Rattus norvegicus Exoc5, Exocyst complex component 5

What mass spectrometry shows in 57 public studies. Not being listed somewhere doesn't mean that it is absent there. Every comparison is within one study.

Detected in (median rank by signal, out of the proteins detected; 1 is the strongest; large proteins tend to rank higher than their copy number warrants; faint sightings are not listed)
- lateral septum; no. 470 of 3800 (1 study)
- neurointermediate lobe of pituitary; no. 1100 of 7400 (2 studies, 860 to 1300)
- frontal cortex; no. 1100 of 5800 (2 studies, 810 to 1400)
- medial prefrontal cortex; no. 990 of 4500 (1 study)
- cortical neurons; no. 1200 of 4700 (1 study)
- INS-1 832/13 cells; no. 1100 of 3200 (1 study)
- lung; no. 1800 of 6400 (2 studies, 1400 to 2200)
- PC12 cells; no. 1300 of 2900 (2 studies, 890 to 1600)
- medial amygdala; no. 1600 of 4500 (1 study)
- kidney; no. 1900 of 6200 (4 studies, 1400 to 3500)
- NR8383 cells; no. 2000 of 6000 (1 study)
- cerebellum molecular layer; no. 1800 of 5100 (1 study)
- hippocampus; no. 1700 of 4400 (9 studies, middle half 1200 to 2000)
- liver; no. 1900 of 4600 (3 studies, 1800 to 3500)
- spinal cord; no. 2300 of 6200 (3 studies, 1700 to 3100)
- INS-1 cells; no. 2100 of 5000 (1 study)
- cerebellar white matter; no. 2100 of 4900 (1 study)
- spleen; no. 1500 of 2600 (1 study)
- INS-1E cells; no. 3000 of 10000 (1 study)
- neocortex; no. 1800 of 3300 (1 study)
- brain; no. 1800 of 3300 (6 studies, 1200 to 2600)
- prostate; no. 2000 of 3900 (1 study)
- cerebral cortex; no. 2000 of 3900 (1 study)
- left atrium; no. 2600 of 5600 (1 study)
- right atrium; no. 2600 of 5700 (1 study)
- trigeminal ganglion; no. 2400 of 4800 (1 study)
- heart left ventricle; no. 2100 of 3300 (1 study)
- nucleus accumbens; no. 2800 of 5900 (2 studies, 1800 to 3900)
- oligodendrocyte precursor cells; no. 2200 of 3400 (1 study)
- left ventricle; no. 2800 of 5400 (1 study)
- spermatocytes; no. 2600 of 4300 (1 study)
- spermatids; no. 2600 of 4200 (1 study)
- right ventricle; no. 2900 of 5300 (1 study)
- heart; no. 2700 of 4400 (4 studies, 2000 to 3200)
- cultured neuronal cells; no. 3300 of 6300 (1 study)
- kidney tubules; no. 3200 of 5900 (1 study)
- R28 cells; no. 2700 of 4200 (1 study)
- Sertoli cells; no. 2900 of 4400 (1 study)
- primitive heart tube; no. 3700 of 7100 (1 study)
- glomerulus; no. 3500 of 6200 (1 study)
- heart primordium; no. 3800 of 7200 (1 study)
- cardiomyocytes; no. 3400 of 5500 (1 study)
- bone marrow mesenchymal stromal cells; no. 4900 of 7300 (1 study)

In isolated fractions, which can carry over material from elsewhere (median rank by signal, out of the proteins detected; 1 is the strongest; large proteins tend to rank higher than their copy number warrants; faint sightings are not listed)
- frontal cortex, synaptosomes; no. 730 of 6700 (1 study)
- cultured neurons, membranes; no. 620 of 2300 (1 study)
- brain, synaptic vesicles; no. 890 of 3200 (1 study)
- INS-1E cells, cytoplasm; no. 1400 of 6800 (1 study)

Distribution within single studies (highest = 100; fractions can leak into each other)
- brain 100, testis 60, kidney 58, lung 49, down to liver 16
- fractions of INS-1E cells: cytoplasm 100, whole 30, membranes 13, nucleus 7

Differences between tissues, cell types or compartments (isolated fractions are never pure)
- cytoplasm vs total lysate, in Rattus norvegicus INS-1E cells: 2.4-fold higher (n=3)
- membrane fraction vs total lysate, in Rattus norvegicus INS-1E cells: 2.8-fold lower (n=3)
- nucleus vs total lysate, in Rattus norvegicus INS-1E cells: 4.4-fold lower (n=3)
- liver vs brain, in Rattus norvegicus: 6.2-fold lower (n=8, technical repeats)